**ADP-ribosylation factor-like protein 11 (ARL11), Homo sapiens**

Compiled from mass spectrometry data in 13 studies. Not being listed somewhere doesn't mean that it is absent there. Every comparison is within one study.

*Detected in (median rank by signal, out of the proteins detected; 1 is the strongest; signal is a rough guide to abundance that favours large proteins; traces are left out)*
* neutrophils	#2200 of 3200 (3 studies, 1900 to 2200)
* blood neutrophils	#2500 of 4100 (5 studies, 1800 to 2900)
* microglia	#3700 of 7200 (1 study)
* vertebra	#3800 of 5700 (1 study)
* leukemic stem/progenitor cells	#5100 of 7800 (1 study)
* iPSC-derived macrophages	#6000 of 9100 (1 study)

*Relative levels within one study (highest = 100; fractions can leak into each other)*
* KOPN-8 cells 100, 697 cells 82, Kasumi-10 cells 82, TMD5 cells 79, down to A3 cells 13